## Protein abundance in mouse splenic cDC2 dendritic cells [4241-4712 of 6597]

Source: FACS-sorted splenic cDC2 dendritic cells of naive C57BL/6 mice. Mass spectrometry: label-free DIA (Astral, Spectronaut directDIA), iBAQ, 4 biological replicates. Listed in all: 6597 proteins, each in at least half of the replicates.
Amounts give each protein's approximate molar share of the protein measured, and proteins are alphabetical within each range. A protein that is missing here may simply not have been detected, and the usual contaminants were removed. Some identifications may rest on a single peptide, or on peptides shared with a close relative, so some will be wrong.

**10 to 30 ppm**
gene	description
Anapc1	Anaphase-promoting complex subunit 1
Ap4s1	AP-4 complex subunit sigma-1
Ccdc59	Thyroid transcription factor 1-associated protein 26
Cd8b	T-cell surface glycoprotein CD8 beta chain
Cgas	Cyclic GMP-AMP synthase
Chchd4	Mitochondrial intermembrane space import and assembly protein 40
Cnot8	CCR4-NOT transcription complex subunit 8
Cp	Ceruloplasmin
Dennd2d	DENN domain-containing protein 2D
Fam118b	Protein FAM118B
Fndc3a	Fibronectin type-III domain-containing protein 3A
Frmd8	FERM domain-containing protein 8
Gcc2	GRIP and coiled-coil domain-containing protein 2
Gins1	DNA replication complex GINS protein PSF1
Gp2	Pancreatic secretory granule membrane major glycoprotein GP2
Jak2	Tyrosine-protein kinase JAK2
Mfsd5	Molybdate-anion transporter
Mrpl48	Large ribosomal subunit protein mL48
Mtpn	Myotrophin
Osbpl7	A2Oxysterol-binding protein
Pank4	4'-phosphopantetheine phosphatase
Pigx	GPI alpha-1,4-mannosyltransferase I, stabilizing subunit
Pof1b	Protein POF1B
Ptpmt1	Phosphatidylglycerophosphatase and protein-tyrosine phosphatase 1
Rb1	Retinoblastoma-associated protein
Rbm47	RNA-binding protein 47
Rgs2	Regulator of G-protein signaling 2
Rps6kb1	Ribosomal protein S6 kinase beta-1
Rptor	Regulatory-associated protein of mTOR
Sco2	Protein SCO2 homolog, mitochondrial
Tmem230	Transmembrane protein 230
Tsen54	tRNA-splicing endonuclease subunit Sen54
Tspan13	Tetraspanin-13
Ttc5	Tetratricopeptide repeat protein 5
Ttc7a	Tetratricopeptide repeat protein 7A
Ubl7	Ubiquitin-like protein 7
Utrn	E9Q6Utrophin
Vwf	von Willebrand factor
Zhx2	Zinc fingers and homeoboxes protein 2

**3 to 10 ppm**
gene	protein name
Aagab	Alpha- and gamma-adaptin-binding protein p34
Abcd3	ATP-binding cassette sub-family D member 3
Abhd17a	Alpha/beta hydrolase domain-containing protein 17A
Abhd17b	Alpha/beta hydrolase domain-containing protein 17B
Abt1	Activator of basal transcription 1
Acd	Adrenocortical dysplasia protein
Adam17	Disintegrin and metalloproteinase domain-containing protein 17
Afg3l1	Mitochondrial inner membrane m-AAA protease component AFG3L1
Agl	F8Glycogen debranching enzyme
Agpat5	1-acyl-sn-glycerol-3-phosphate acyltransferase epsilon
Akna	Microtubule organization protein AKNA
Aldh1l1	Cytosolic 10-formyltetrahydrofolate dehydrogenase
Alg1	Chitobiosyldiphosphodolichol beta-mannosyltransferase
Alg10b	Dol-P-Glc:Glc(2)Man(9)GlcNAc(2)-PP-Dol alpha-1,2-glucosyltransferase
Alg8	Dolichyl pyrophosphate Glc1Man9GlcNAc2 alpha-1,3-glucosyltransferase
Alg9	Alpha-1,2-mannosyltransferase ALG9
Alyref2	Aly/REF export factor 2
Amacr	Alpha-methylacyl-CoA racemase
Anapc7	Anaphase-promoting complex subunit 7
Ankrd54	Ankyrin repeat domain-containing protein 54
Ap3m2	AP-3 complex subunit mu-2
Arl6	ADP-ribosylation factor-like protein 6
Arpin	Arpin
Arsa	Arylsulfatase A
Atf7ip	Activating transcription factor 7-interacting protein 1
Atp11b	Phospholipid-transporting ATPase IF
Atp1a3	Sodium/potassium-transporting ATPase subunit alpha-3
Atp2c1	Calcium-transporting ATPase type 2C member 1
Atxn2	Ataxin-2
Avpi1	Arginine vasopressin-induced protein 1
Bach1	Transcription regulator protein BACH1
Bag2	BAG family molecular chaperone regulator 2
Bcas3	BCAS3 microtubule associated cell migration factor
Bcl3	B-cell lymphoma 3 protein homolog
Bin3	Bridging integrator 3
Bloc1s4	Biogenesis of lysosome-related organelles complex 1 subunit 4
Bloc1s6	Biogenesis of lysosome-related organelles complex 1 subunit 6
Bnip2	BCL2/adenovirus E1B 19 kDa protein-interacting protein 2
Borcs5	BLOC-1-related complex subunit 5
Brpf1	Peregrin
Btd	Biotinidase
C1qc	Complement C1q subcomponent subunit C
C5ar1	C5a anaphylatoxin chemotactic receptor 1
Caap1	Caspase activity and apoptosis inhibitor 1
Calhm6	Calcium homeostasis modulator protein 6
Camk1	Calcium/calmodulin-dependent protein kinase type 1
Carmil1	F-actin-uncapping protein LRRC16A
Casc3	Protein CASC3
Ccnl2	Cyclin-L2
Ccsap	Centriole, cilia and spindle-associated protein
Cct6b	T-complex protein 1 subunit zeta-2
Cd14	Monocyte differentiation antigen CD14
Cd244	Natural killer cell receptor 2B4
Cd247	T-cell surface glycoprotein CD3 zeta chain
Cep135	Centrosomal protein of 135 kDa
Cfap418	Cilia- and flagella-associated protein 418
Chek2	Serine/threonine-protein kinase Chk2
Chmp7	Charged multivesicular body protein 7
Cisd3	CDGSH iron-sulfur domain-containing protein 3, mitochondrial
Clca3a1	Calcium-activated chloride channel regulator 3A-1
Clec10a	C-type lectin domain family 10 member A
Cln8	Protein CLN8
Clpb	Mitochondrial disaggregase
Cluh	Clustered mitochondria protein homolog
Cma1	Chymase
Cnst	Consortin
Cntrl	Centriolin
Coa7	Cytochrome c oxidase assembly factor 7
Coil	Coilin
Coq8a	Atypical kinase COQ8A, mitochondrial
Cpm	Carboxypeptidase M
Cpped1	Serine/threonine-protein phosphatase CPPED1
Csf1r	Macrophage colony-stimulating factor 1 receptor
Csf2ra	Granulocyte-macrophage colony-stimulating factor receptor subunit alpha
Csgalnact2	Chondroitin sulfate N-acetylgalactosaminyltransferase 2
Ctdsp1	Carboxy-terminal domain RNA polymerase II polypeptide A small phosphatase 1
Cyp27a1	Sterol 26-hydroxylase, mitochondrial
Daglb	Diacylglycerol lipase-beta
Dcaf5	DDB1- and CUL4-associated factor 5
Dcp2	m7GpppN-mRNA hydrolase
Ddhd1	Phospholipase DDHD1
Ddhd2	Triacylglycerol hydrolase DDHD2
Ddx49	Probable ATP-dependent RNA helicase DDX49
Dennd1b	DENN domain-containing protein 1B
Dennd6a	Protein DENND6A
Dgat1	Diacylglycerol O-acyltransferase 1
Dgka	Diacylglycerol kinase alpha
Dhx34	Probable ATP-dependent RNA helicase DHX34
Dmac1	Distal membrane-arm assembly complex protein 1
Dna2	DNA replication ATP-dependent helicase/nuclease DNA2
Dnaaf5	Dynein axonemal assembly factor 5
Dnajb12	DnaJ homolog subfamily B member 12
Dph1	2-(3-amino-3-carboxypropyl)histidine synthase subunit 1
Dpp8	Dipeptidyl peptidase 8
Dusp12	Dual specificity protein phosphatase 12
Dvl2	Segment polarity protein dishevelled homolog DVL-2
Dxo	Decapping and exoribonuclease protein
Dynll2	Dynein light chain 2, cytoplasmic
Egln1	Egl nine homolog 1
Ehbp1l1	EH domain-binding protein 1-like protein 1
Ehhadh	Peroxisomal bifunctional enzyme
Eif4enif1	Eukaryotic translation initiation factor 4E transporter
Eif5a2	Eukaryotic translation initiation factor 5A-2
Elf4	ETS-related transcription factor Elf-4
Elmod2	ELMO domain-containing protein 2
Elp4	Elongator complex protein 4
Elp6	Elongator complex protein 6
Emb	Embigin
Eng	Endoglin
Entpd5	Ectonucleoside triphosphate diphosphohydrolase 5
Ep300	Histone acetyltransferase p300
Epb42	Protein 4.2
Ercc2	General transcription and DNA repair factor IIH helicase subunit XPD
Ercc6l	DNA excision repair protein ERCC-6-like
Ess2	Splicing factor ESS-2 homolog
Fbxl15	F-box/LRR-repeat protein 15
Fbxl20	F-box/LRR-repeat protein 20
Fbxo45	F-box/SPRY domain-containing protein 1
Fcgr3	Low affinity immunoglobulin gamma Fc region receptor III
Fcn1	Ficolin-1
Fcsk	L-fucose kinase
Fig4	Polyphosphoinositide phosphatase
Fmo2	Dimethylaniline monooxygenase [N-oxide-forming] 2
Fntb	Protein farnesyltransferase subunit beta
Fra10ac1	Protein FRA10AC1 homolog
Fut8	Alpha-(1,6)-fucosyltransferase
G6pc3	Glucose-6-phosphatase 3
Galnt12	Polypeptide N-acetylgalactosaminyltransferase 12
Gas7	Growth arrest-specific protein 7
Gemin6	Gem-associated protein 6
Gigyf2	GRB10-interacting GYF protein 2
Glmn	Glomulin
Gna12	Guanine nucleotide-binding protein subunit alpha-12
Gnaz	Guanine nucleotide-binding protein G(z) subunit alpha
Gng12	Guanine nucleotide-binding protein G(I)/G(S)/G(O) subunit gamma-12
Golga3	Golgin subfamily A member 3
Golgb1	E9Golgi autoantigen, golgin subfamily b, macrogolgin 1
Gpatch8	G patch domain-containing protein 8
Gpcpd1	Glycerophosphocholine phosphodiesterase GPCPD1
Gramd4	GRAM domain-containing protein 4
Gstt3	Glutathione S-transferase theta-3
Gtf2a1	Transcription initiation factor IIA subunit 1
Gtf2h2	General transcription factor IIH subunit 2
Gtf2h4	General transcription factor IIH subunit 4
Haus1	HAUS augmin-like complex subunit 1
Haus4	HAUS augmin-like complex subunit 4
Haus6	Q6HAUS augmin-like complex, subunit 6
Heatr6	HEAT repeat-containing protein 6
Hfe	Hereditary hemochromatosis protein homolog
Hhex	Hematopoietically-expressed homeobox protein Hhex
Hint1	Adenosine 5'-monophosphoramidase HINT1
Hira	Protein HIRA
Hps5	BLOC-2 complex member HPS5
Hypk	Huntingtin-interacting protein K
Ifit2	Interferon-induced protein with tetratricopeptide repeats 2
Ifnar2	Interferon alpha/beta receptor 2
Ifrd2	Interferon-related developmental regulator 2
Ift25	Intraflagellar transport protein 25 homolog
Ighv1-18	A0A0A6Immunoglobulin heavy variable V1-18
Igkv9-120	Immunoglobulin kappa chain variable 9-120
Il2rg	Cytokine receptor common subunit gamma
Ints15	Integrator complex subunit 15
Ipcef1	Interactor protein for cytohesin exchange factors 1
Ipo8	Importin-8
Irf2bpl	Probable E3 ubiquitin-protein ligase IRF2BPL
Isoc2b	Isochorismatase domain-containing protein 2B
Itga2	Integrin alpha-2
Itga9	Integrin alpha-9
Itpk1	Inositol-tetrakisphosphate 1-kinase
Kcnj10	ATP-sensitive inward rectifier potassium channel 10
Kdm5a	Lysine-specific demethylase 5A
Kiaa0513	Uncharacterized protein KIAA0513
Kiaa1671	Uncharacterized protein KIAA1671
Kif15	Kinesin-like protein KIF15
Kif3b	Kinesin-like protein KIF3B
Kifbp	KIF-binding protein
Kmt2b	Histone-lysine N-methyltransferase 2B
Krtcap2	Dolichyl-diphosphooligosaccharide--protein glycosyltransferase subunit KCP2
L2hgdh	L-2-hydroxyglutarate dehydrogenase, mitochondrial
Lamtor4	Ragulator complex protein LAMTOR4
Lars2	Probable leucine--tRNA ligase, mitochondrial
Ldlrap1	Low density lipoprotein receptor adapter protein 1
Leprot	Leptin receptor gene-related protein
Lgals8	Galectin-8
Lgalsl	Galectin-related protein
Limk1	LIM domain kinase 1
Lipt2	Octanoyl-[acyl-carrier-protein]:protein N-octanoyltransferase LIPT2, mitochondrial
Lonp2	Lon protease homolog 2, peroxisomal
Lpgat1	Acyl-CoA:lysophosphatidylglycerol acyltransferase 1
Ltn1	E3 ubiquitin-protein ligase listerin
Macir	Macrophage immunometabolism regulator
Mal2	Protein MAL2
Map3k7	Mitogen-activated protein kinase kinase kinase 7
Mbnl3	Muscleblind-like protein 3
Mcrs1	Microspherule protein 1
Med16	Mediator of RNA polymerase II transcription subunit 16
Med18	Mediator of RNA polymerase II transcription subunit 18
Med24	Mediator of RNA polymerase II transcription subunit 24
Mief1	Mitochondrial dynamics protein MID51
Mitd1	MIT domain-containing protein 1
Mkrn2	E3 ubiquitin-protein ligase makorin-2
Mlh1	DNA mismatch repair protein Mlh1
Mlkl	Mixed lineage kinase domain-like protein
Mmab	Corrinoid adenosyltransferase MMAB
Mnt	Max-binding protein MNT
Mpv17	Mitochondrial inner membrane protein Mpv17
Mrpl23	Large ribosomal subunit protein uL23m
Mrpl32	Large ribosomal subunit protein bL32m
Mrpl43	Large ribosomal subunit protein mL43
Msmo1	Methylsterol monooxygenase 1
Msto1	Protein misato homolog 1
Mtmr14	Phosphatidylinositol-3,5-bisphosphate 3-phosphatase MTMR14
Mtres1	Mitochondrial transcription rescue factor 1
Myo1d	Unconventional myosin-Id
N4bp2l1	NEDD4-binding protein 2-like 1
Naa30	N-alpha-acetyltransferase 30
Nabp1	SOSS complex subunit B2
Nbas	E9Neuroblastoma amplified sequence
Ncapd3	Condensin-2 complex subunit D3
Ncapg2	Condensin-2 complex subunit G2
Nck2	Cytoplasmic protein NCK2
Ncor2	Nuclear receptor corepressor 2
Ndc1	Nucleoporin NDC1
Ndufa2	NADH dehydrogenase [ubiquinone] 1 alpha subcomplex subunit 2
Ndufaf3	NADH dehydrogenase [ubiquinone] 1 alpha subcomplex assembly factor 3
Ndufaf5	Arginine-hydroxylase NDUFAF5, mitochondrial
Nedd1	Protein NEDD1
Nfia	Nuclear factor 1 A-type
Nfu1	NFU1 iron-sulfur cluster scaffold homolog, mitochondrial
Nlrc4	NLR family CARD domain-containing protein 4
Nme7	Nucleoside diphosphate kinase homolog 7
Nmt2	Glycylpeptide N-tetradecanoyltransferase 2
Nod1	Nucleotide-binding oligomerization domain-containing protein 1
Nsd3	Histone-lysine N-methyltransferase NSD3
Nsl1	Kinetochore-associated protein NSL1 homolog
Nt5e	5'-nucleotidase
Ntaq1	Protein N-terminal glutamine amidohydrolase
Ntpcr	Cancer-related nucleoside-triphosphatase homolog
Nubpl	Iron-sulfur cluster transfer protein NUBPL
Nudt19	Acyl-coenzyme A diphosphatase NUDT19
Nusap1	Nucleolar and spindle-associated protein 1
Nxn	Nucleoredoxin
Nxt1	NTF2-related export protein 1
Ogg1	N-glycosylase/DNA lyase
Olfm4	Olfactomedin-4
Orc4	Origin recognition complex subunit 4
Pafah1b2	Platelet-activating factor acetylhydrolase IB subunit alpha2
Parp10	Protein mono-ADP-ribosyltransferase PARP10
Parp4	Protein mono-ADP-ribosyltransferase PARP4
Patl1	Protein PAT1 homolog 1
Paxip1	PAX-interacting protein 1
Pbxip1	Pre-B-cell leukemia transcription factor-interacting protein 1
Pcbd2	Pterin-4-alpha-carbinolamine dehydratase 2
Pcf11	Pre-mRNA cleavage complex 2 protein Pcf11
Pdlim7	PDZ and LIM domain protein 7
Pelo	Protein pelota homolog
Pgs1	CDP-diacylglycerol--glycerol-3-phosphate 3-phosphatidyltransferase, mitochondrial
Phf1	PHD finger protein 1
Phkb	Phosphorylase b kinase regulatory subunit beta
Phkg2	Phosphorylase b kinase gamma catalytic chain, liver/testis isoform
Pias1	E3 SUMO-protein ligase PIAS1
Pih1d1	PIH1 domain-containing protein 1
Pinx1	PIN2/TERF1-interacting telomerase inhibitor 1
Plcb3	1-phosphatidylinositol 4,5-bisphosphate phosphodiesterase beta-3
Pls1	Plastin-1
Pnisr	Arginine/serine-rich protein PNISR
Poc5	Centrosomal protein POC5
Poglut3	Protein O-glucosyltransferase 3
Polr1b	DNA-directed RNA polymerase I subunit RPA2
Pop7	Ribonuclease P protein subunit p20
Ppil3	Peptidyl-prolyl cis-trans isomerase-like 3
Ppp4r3b	Serine/threonine-protein phosphatase 4 regulatory subunit 3B
Prkch	Protein kinase C eta type
Prkdc	DNA-dependent protein kinase catalytic subunit
Prkx	cAMP-dependent protein kinase catalytic subunit PRKX
Prmt6	Protein arginine N-methyltransferase 6
Psme4	Proteasome activator complex subunit 4
Pus7l	Pseudouridylate synthase PUS7L
Pwwp3a	PWWP domain-containing DNA repair factor 3A
Pycr1	Pyrroline-5-carboxylate reductase 1, mitochondrial
Q3U6N9	UPF0488 protein C8orf33 homolog
Q9CRW3	UPF0538 protein C2orf76 homolog
Q9CYI0	Protein Njmu-R1
R3hcc1l	Coiled-coil domain-containing protein R3HCC1L
Rab39a	Ras-related protein Rab-39A
Rad51ap1	RAD51-associated protein 1
Ralgapb	Ral GTPase-activating protein subunit beta
Rap2a	Ras-related protein Rap-2a
Raph1	F2Z3Ras association (RalGDS/AF-6) and pleckstrin homology domains 1
Rasal1	RasGAP-activating-like protein 1
Rbm12b2	RNA-binding protein 12B-B
Rbm19	Probable RNA-binding protein 19
Rbm33	RNA-binding protein 33
Rcbtb1	RCC1 and BTB domain-containing protein 1
Rdh13	Retinol dehydrogenase 13
Rhob	Rho-related GTP-binding protein RhoB
Rhoh	Rho-related GTP-binding protein RhoH
Ripk2	Receptor-interacting serine/threonine-protein kinase 2
Rmdn3	Regulator of microtubule dynamics protein 3
Rmnd5a	E3 ubiquitin-protein ligase RMND5A
Rnasel	2-5A-dependent ribonuclease
Rnf14	E3 ubiquitin-protein ligase RNF14
Rnf25	E3 ubiquitin-protein ligase RNF25
Rps6kc1	Ribosomal protein S6 kinase delta-1
Rrad	GTP-binding protein RAD
Rrm2b	Ribonucleoside-diphosphate reductase subunit M2 B
Rufy2	RUN and FYVE domain-containing protein 2
Rusf1	RUS family member 1
Samd1	Sterile alpha motif domain-containing protein 1
Sash1	SAM and SH3 domain-containing protein 1
Scaf1	Splicing factor, arginine/serine-rich 19
Scd1	Acyl-CoA desaturase 1
Scrn3	Secernin-3
Sdhaf1	Succinate dehydrogenase assembly factor 1, mitochondrial
Sdhd	Succinate dehydrogenase [ubiquinone] cytochrome b small subunit, mitochondrial
Sdr9c7	Short-chain dehydrogenase/reductase family 9C member 7
Sec24a	Protein transport protein Sec24A
Selenow	Selenoprotein W
Serhl	Serine hydrolase-like protein
Serping1	Plasma protease C1 inhibitor
Sf3b4	Splicing factor 3B subunit 4
Sft2d2	Vesicle transport protein SFT2B
Sh2b2	SH2B adapter protein 2
Sin3b	Paired amphipathic helix protein Sin3b
Sirt5	NAD-dependent protein deacylase sirtuin-5, mitochondrial
Sirt6	NAD-dependent protein deacylase sirtuin-6
Slc12a6	Solute carrier family 12 member 6
Slc29a3	Equilibrative nucleoside transporter 3
Slc2a1	Solute carrier family 2, facilitated glucose transporter member 1
Slc35a3	UDP-N-acetylglucosamine transporter
Slc39a7	Zinc transporter SLC39A7
Slc66a3	Solute carrier family 66 member 3
Slc9a9	Sodium/hydrogen exchanger 9
Slfn2	Schlafen family member 2
Smg1	Serine/threonine-protein kinase SMG1
Smg6	Telomerase-binding protein EST1A
Smg8	Nonsense-mediated mRNA decay factor SMG8
Smg9	Nonsense-mediated mRNA decay factor SMG9
Smn1	Survival motor neuron protein
Snapin	SNARE-associated protein Snapin
Sntb2	Beta-2-syntrophin
Sowahc	Ankyrin repeat domain-containing protein SOWAHC
Sp4	Transcription factor Sp4
Spart	Spartin
Spg7	Mitochondrial inner membrane m-AAA protease component paraplegin
Spty2d1	Protein SPT2 homolog
Srgap2	SLIT-ROBO Rho GTPase-activating protein 2
Ssna1	Microtubule nucleation factor SSNA1
Stambpl1	AMSH-like protease
Stard10	START domain-containing protein 10
Stard3nl	STARD3 N-terminal-like protein
Stard7	StAR-related lipid transfer protein 7, mitochondrial
Stk11ip	Serine/threonine-protein kinase 11-interacting protein
Stxbp5	Syntaxin-binding protein 5
Sumf1	Formylglycine-generating enzyme
Sun1	SUN domain-containing protein 1
Supt7l	STAGA complex 65 subunit gamma
Synrg	Synergin gamma
Sys1	Protein SYS1 homolog
Syvn1	E3 ubiquitin-protein ligase synoviolin
Taf3	Transcription initiation factor TFIID subunit 3
Taf5l	TAF5-like RNA polymerase II p300/CBP-associated factor-associated factor 65 kDa subunit 5L
Tars3	Threonine--tRNA ligase 2, cytoplasmic
Tbc1d2b	TBC1 domain family member 2B
Tbc1d8b	TBC1 domain family member 8B
Tbc1d9	TBC1 domain family member 9
Tdp1	Tyrosyl-DNA phosphodiesterase 1
Tecpr1	Tectonin beta-propeller repeat-containing protein 1
Tefm	Transcription elongation factor, mitochondrial
Tent4b	Terminal nucleotidyltransferase 4B
Tex30	Testis-expressed protein 30
Tfb1m	Dimethyladenosine transferase 1, mitochondrial
Tgs1	Trimethylguanosine synthase
Themis	Protein THEMIS
Timm21	Mitochondrial import inner membrane translocase subunit Tim21
Tjp2	Tight junction protein 2
Tm6sf1	Transmembrane 6 superfamily member 1
Tmco6	Transmembrane and coiled-coil domain-containing protein 6
Tmem115	Transmembrane protein 115
Tmem179b	Transmembrane protein 179B
Tmem245	Transmembrane protein 245
Tmem41b	Transmembrane protein 41B
Tmem51	Transmembrane protein 51
Tmem68	DGAT1/2-independent enzyme synthesizing storage lipids
Tomm40l	Mitochondrial import receptor subunit TOM40B
Tor1aip2	Torsin-1A-interacting protein 2
Tor2a	Torsin-2A
Trappc10	Trafficking protein particle complex subunit 10
Trim26	Tripartite motif-containing protein 26
Trmt11	tRNA (guanine(10)-N(2))-methyltransferase TRMT11
Trmu	Mitochondrial tRNA-specific 2-thiouridylase 1
Tspan14	Tetraspanin-14
Ttc33	Tetratricopeptide repeat protein 33
Tubal3	Tubulin alpha chain-like 3
Tyk2	Non-receptor tyrosine-protein kinase TYK2
Tyms	Thymidylate synthase
Tyw1	S-adenosyl-L-methionine-dependent tRNA 4-demethylwyosine synthase TYW1
Tyw5	tRNA wybutosine-synthesizing protein 5
Ubap2	Ubiquitin-associated protein 2
Ube2s	Ubiquitin-conjugating enzyme E2 S
Ubr1	E3 ubiquitin-protein ligase UBR1
Uhrf2	E3 ubiquitin-protein ligase UHRF2
Ulk3	Serine/threonine-protein kinase ULK3
Uqcc5	Ubiquinol-cytochrome c reductase complex assembly factor 5
Urb1	Nucleolar pre-ribosomal-associated protein 1
Urb2	E9Q7URB2 ribosome biogenesis 2 homolog (S. cerevisiae)
Usp16	Ubiquitin carboxyl-terminal hydrolase 16
Utp25	U3 small nucleolar RNA-associated protein 25 homolog
Uxt	Protein UXT
Vamp2	Vesicle-associated membrane protein 2
Vmp1	Vacuole membrane protein 1
Vps13a	Intermembrane lipid transfer protein VPS13A
Vsir	V-type immunoglobulin domain-containing suppressor of T-cell activation
Wasl	Actin nucleation-promoting factor WASL
Wbp4	WW domain-binding protein 4
Wdfy2	WD repeat and FYVE domain-containing protein 2
Wdr13	WD repeat-containing protein 13
Wdr6	tRNA (34-2'-O)-methyltransferase regulator WDR6
Xrcc4	DNA repair protein XRCC4
Xxylt1	Xyloside xylosyltransferase 1
Yipf5	Protein YIPF5
Yipf6	Protein YIPF6
Ythdc2	3'-5' RNA helicase YTHDC2
Zbtb2	Q3V3Zinc finger and BTB domain containing 2
Zfand2b	AN1-type zinc finger protein 2B
Zfyve19	Abscission/NoCut checkpoint regulator
Zmym2	Zinc finger MYM-type protein 2
Zmym3	Zinc finger MYM-type protein 3
Znf263	Zinc finger protein 263
Znf346	Zinc finger protein 346
Znf592	Zinc finger protein 592
Znf771	Zinc finger protein 771
Znfx1	NFX1-type zinc finger-containing protein 1